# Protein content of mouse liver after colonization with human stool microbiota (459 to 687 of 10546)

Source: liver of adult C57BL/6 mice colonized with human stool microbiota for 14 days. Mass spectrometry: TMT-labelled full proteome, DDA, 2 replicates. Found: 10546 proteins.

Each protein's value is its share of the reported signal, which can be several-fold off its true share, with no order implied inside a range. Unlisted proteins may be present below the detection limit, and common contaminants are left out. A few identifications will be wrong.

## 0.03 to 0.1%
Symbol	Name
Amacr	Alpha-methylacyl-CoA racemase
Ank2	Ankyrin-2
Arcn1	Coatomer subunit delta
Baat	Bile acid-CoA:amino acid N-acyltransferase
Bsg	Basigin
Calm1	Calmodulin-1
Cct2	T-complex protein 1 subunit beta
Cct7	T-complex protein 1 subunit eta
Ces2a	Pyrethroid hydrolase Ces2a
Cfl1	Cofilin-1
Cmbl	Carboxymethylenebutenolidase homolog
Cox4i1	Cytochrome c oxidase subunit 4 isoform 1, mitochondrial
Ctnna1	Catenin alpha-1
Cyb5a	Cytochrome b5
Cyc1	Cytochrome c1, heme protein, mitochondrial
Cyp2c23	Cytochrome P450 2C44
Cyp2c67	Cytochrome P450, family 2, subfamily c, polypeptide 67
Cyp2j5	Cytochrome P450 2J5
Cyp7b1	Cytochrome P450 7B1
Ddb1	DNA damage-binding protein 1
Ddost	Dolichyl-diphosphooligosaccharide--protein glycosyltransferase 48 kDa subunit
Decr1	2,4-dienoyl-CoA reductase [(3E)-enoyl-CoA-producing], mitochondrial
Dhdh	Trans-1,2-dihydrobenzene-1,2-diol dehydrogenase
Dsp	Desmoplakin
Eea1	Early endosome antigen 1
Eef1b	Elongation factor 1-beta
Egfr	Epidermal growth factor receptor
Eif4b	Eukaryotic translation initiation factor 4B
Esd	S-formylglutathione hydrolase
Flna	Filamin-A
Gatd3	Glutamine amidotransferase-like class 1 domain-containing protein 3, mitochondrial
Golgb1	Golgi autoantigen, golgin subfamily b, macrogolgin 1
Gstm2	Glutathione S-transferase Mu 2
H1-0	Histone H1.0
H6pd	GDH/6PGL endoplasmic bifunctional protein
Hagh	Hydroxyacylglutathione hydrolase, mitochondrial
Hnrnpa3	Heterogeneous nuclear ribonucleoprotein A3
Hsd17b10	3-hydroxyacyl-CoA dehydrogenase type-2
Kif13b	Kinesin family member 13B
Ldhd	Probable D-lactate dehydrogenase, mitochondrial
Lrrc59	Leucine-rich repeat-containing protein 59
Mccc1	Methylcrotonoyl-CoA carboxylase subunit alpha, mitochondrial
Mia3	Transport and Golgi organization protein 1 homolog
Mmut	Methylmalonyl-CoA mutase, mitochondrial
Mup8	Major urinary protein 8
Myh10	Myosin-10
Myo1b	Unconventional myosin-Ib
Nipsnap1	Protein NipSnap homolog 1
Nit2	Omega-amidase NIT2
Nqo2	Ribosyldihydronicotinamide dehydrogenase [quinone]
Opa1	Dynamin-like GTPase OPA1, mitochondrial
Phyh	Phytanoyl-CoA dioxygenase, peroxisomal
Prkcsh	Glucosidase 2 subunit beta
Prodh	Proline dehydrogenase 1, mitochondrial
Prodh2	Hydroxyproline dehydrogenase
Psmc1	26S proteasome regulatory subunit 4
Psmc3	26S proteasome regulatory subunit 6A
Rab1a	Ras-related protein Rab-1A
Rpl10	Large ribosomal subunit protein uL16
Rpl27	Large ribosomal subunit protein eL27
Rpl31	Large ribosomal subunit protein eL31
Rpl34	Large ribosomal subunit protein eL34
Rpl35a	Large ribosomal subunit protein eL33
Rpl36a	Large ribosomal subunit protein eL42
Rplp2	Large ribosomal subunit protein P2
Rps5	Small ribosomal subunit protein uS7
Rtn1	Reticulon-1
Serbp1	SERPINE1 mRNA-binding protein 1
Sfpq	Splicing factor, proline- and glutamine-rich
Slc25a1	Tricarboxylate transport protein, mitochondrial
Slc2a2	Solute carrier family 2, facilitated glucose transporter member 2
Slc4a1	Band 3 anion transport protein
Tars1	Threonine--tRNA ligase 1, cytoplasmic
Tecr	Very-long-chain enoyl-CoA reductase
Tomm70	Mitochondrial import receptor subunit TOM70
Tpp2	Tripeptidyl-peptidase 2
Tpr	Nucleoprotein TPR
Ttc36	Tetratricopeptide repeat protein 36
Ttc39c	Tetratricopeptide repeat protein 39C
Ubr4	E3 ubiquitin-protein ligase UBR4
Ugdh	UDP-glucose 6-dehydrogenase
Ugt1a1	UDP-glucuronosyltransferase 1A1
Ugt2a3	UDP-glucuronosyltransferase 2A3
Ugt2b34	UDP-glucuronosyltransferase
Ugt3a2	UDP-glucuronosyltransferase 3A2
Upb1	Beta-ureidopropionase
Upf1	Regulator of nonsense transcripts 1
Uqcrb	Cytochrome b-c1 complex subunit 7
Uso1	General vesicular transport factor p115
Vps13c	Intermembrane lipid transfer protein VPS13C

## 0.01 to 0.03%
Gene	Name
Abcc2	ATP-binding cassette sub-family C member 2
Acad10	Acyl-CoA dehydrogenase family member 10
Acad9	Complex I assembly factor ACAD9, mitochondrial
Acbd5	Acyl-CoA-binding domain-containing protein 5
Acsf3	Malonate--CoA ligase ACSF3, mitochondrial
Acsm3	Acyl-coenzyme A synthetase ACSM3, mitochondrial
Afg3l2	Mitochondrial inner membrane m-AAA protease component AFG3L2
Akr1c19	Aldo-keto reductase family 1, member C19
Alad	Delta-aminolevulinic acid dehydratase
Aldh1a7	Aldehyde dehydrogenase, cytosolic 1
Ap2b1	AP-2 complex subunit beta
Ap2m1	AP-2 complex subunit mu
Apeh	Acylamino-acid-releasing enzyme
Arpc2	Actin-related protein 2/3 complex subunit 2
Asgr1	Asialoglycoprotein receptor 1
Atp1b1	Sodium/potassium-transporting ATPase subunit beta-1
Atp6v1a	V-type proton ATPase catalytic subunit A
Bpnt1	3'(2'),5'-bisphosphate nucleotidase 1
Bsn	Protein bassoon
C4b	Complement C4-B
Cast	Calpastatin
Ces1	Liver carboxylesterase 1
Ces2e	Pyrethroid hydrolase Ces2e
Cobll1	Cordon-bleu protein-like 1
Copb1	Coatomer subunit beta
Copb2	Coatomer subunit beta'
Copg1	Coatomer subunit gamma-1
Csad	Cysteine sulfinic acid decarboxylase
Ctnnd1	Catenin delta-1
Cttn	Src substrate cortactin
Cyp2c54	Cytochrome P450 2C54
Cyp3a11	Cytochrome P450 3A11
Cyp3a13	Cytochrome P450 3A13
Cyp8b1	7-alpha-hydroxycholest-4-en-3-one 12-alpha-hydroxylase
Ddc	Aromatic-L-amino-acid decarboxylase
Ddx39b	Spliceosome RNA helicase Ddx39b
Ddx3x	ATP-dependent RNA helicase DDX3X
Dhtkd1	2-oxoadipate dehydrogenase complex component E1
Dlat	Dihydrolipoyllysine-residue acetyltransferase component of pyruvate dehydrogenase complex, mitochondrial
Dnaja1	DnaJ homolog subfamily A member 1
Dpp3	Dipeptidyl peptidase 3
Dpp4	Dipeptidyl peptidase 4
Dst	Dystonin
Eci2	Enoyl-CoA delta isomerase 2
Ecpas	Proteasome adapter and scaffold protein ECM29
Eef1d	Elongation factor 1-delta
Eif2s3x	Eukaryotic translation initiation factor 2 subunit 3, X-linked
Eif3c	Eukaryotic translation initiation factor 3 subunit C
Eppk1	Epiplakin
Fdps	Farnesyl pyrophosphate synthase
Fdx1	Adrenodoxin, mitochondrial
Fech	Ferrochelatase, mitochondrial
Fgb	Fibrinogen beta chain
Fgg	Fibrinogen gamma chain
Fkbp4	Peptidyl-prolyl cis-trans isomerase FKBP4
Fmo1	Flavin-containing monooxygenase 1
Fn1	Fibronectin
Gc	Vitamin D-binding protein
Gpd2	Glycerol-3-phosphate dehydrogenase, mitochondrial
Gphn	Gephyrin
Gss	Glutathione synthetase
Gsto1	Glutathione S-transferase omega-1
Hist1h2af	Histone H2A type 1-F
Hmgb1	High mobility group protein B1
Hmgn5	High mobility group nucleosome-binding domain-containing protein 5
Hnrnpc	Heterogeneous nuclear ribonucleoproteins C1/C2
Hnrnpm	Heterogeneous nuclear ribonucleoprotein M
Hpx	Hemopexin
Iars1	Isoleucine--tRNA ligase, cytoplasmic
Itpr1	Inositol 1,4,5-trisphosphate-gated calcium channel ITPR1
Khsrp	Far upstream element-binding protein 2
Kpnb1	Importin subunit beta-1
Kyat3	Kynurenine--oxoglutarate transaminase 3
Lasp1	LIM and SH3 domain protein 1
Letm1	Mitochondrial proton/calcium exchanger protein
Lima1	LIM domain and actin-binding protein 1
Lmnb1	Lamin-B1
Lta4h	Leukotriene A-4 hydrolase
Macroh2a1	Core histone macro-H2A.1
Map4	Microtubule-associated protein 4
Mccc2	Methylcrotonoyl-CoA carboxylase beta chain, mitochondrial
Mettl26	Methyltransferase-like 26
Mif	Macrophage migration inhibitory factor
Msra	Mitochondrial peptide methionine sulfoxide reductase
Mtch2	Mitochondrial carrier homolog 2
Mup20	Major urinary protein 20
Myh11	Myosin-11
Myo18a	Unconventional myosin-XVIIIa
Myo6	Unconventional myosin-VI
Ndufa9	NADH dehydrogenase [ubiquinone] 1 alpha subcomplex subunit 9, mitochondrial
Ndufs3	NADH dehydrogenase [ubiquinone] iron-sulfur protein 3, mitochondrial
Nsfl1c	NSFL1 cofactor p47
Pdhb	Pyruvate dehydrogenase E1 component subunit beta, mitochondrial
Pdia2	Protein disulfide-isomerase A2
Pgd	6-phosphogluconate dehydrogenase, decarboxylating
Plg	Plasminogen
Pnp	Purine nucleoside phosphorylase
Ppp2r1a	Serine/threonine-protein phosphatase 2A 65 kDa regulatory subunit A alpha isoform
Prdx3	Thioredoxin-dependent peroxide reductase, mitochondrial
Prep	Prolyl endopeptidase
Psma3	Proteasome subunit alpha type-3
Psma7	Proteasome subunit alpha type-7
Psmc2	26S proteasome regulatory subunit 7
Psmc5	26S proteasome regulatory subunit 8
Psmc6	26S proteasome regulatory subunit 10B
Psmd13	26S proteasome non-ATPase regulatory subunit 13
Psmd3	26S proteasome non-ATPase regulatory subunit 3
Qars1	Glutamine--tRNA ligase
Rack1	Small ribosomal subunit protein RACK1
Ranbp2	E3 SUMO-protein ligase RanBP2
Rnf213	E3 ubiquitin-protein ligase RNF213
Rpl15	Large ribosomal subunit protein eL15
Rpl27a	Large ribosomal subunit protein uL15
Rpl35	Large ribosomal subunit protein uL29
Rpl37	Large ribosomal subunit protein eL37
Rpn2	Dolichyl-diphosphooligosaccharide--protein glycosyltransferase subunit 2
Rps15	Small ribosomal subunit protein uS19
Rps20	Small ribosomal subunit protein uS10
Rps23	Small ribosomal subunit protein uS12
Rps8	Small ribosomal subunit protein eS8
Serpinc1	Antithrombin-III
Slc25a15	Mitochondrial ornithine transporter 1
Slc25a22	Mitochondrial glutamate carrier 1
Slco1a1	Solute carrier organic anion transporter family member 1A1
Snrnp200	U5 small nuclear ribonucleoprotein 200 kDa helicase
Spta1	Spectrin alpha chain, erythrocytic 1
Sptb	Spectrin beta chain, erythrocytic
St13	Hsc70-interacting protein
Suox	Sulfite oxidase, mitochondrial
Synj1	Synaptojanin-1
Tcp1	T-complex protein 1 subunit alpha
Tln2	Talin-2
Tmt1b	Thiol S-methyltransferase TMT1B
Ttpa	Alpha-tocopherol transfer protein
Ugt2b36	UDP-glucuronosyltransferase
Usp14	Ubiquitin carboxyl-terminal hydrolase 14
Usp5	Ubiquitin carboxyl-terminal hydrolase 5
Usp9x	Ubiquitin carboxyl-terminal hydrolase 9X
Vars1	Valine--tRNA ligase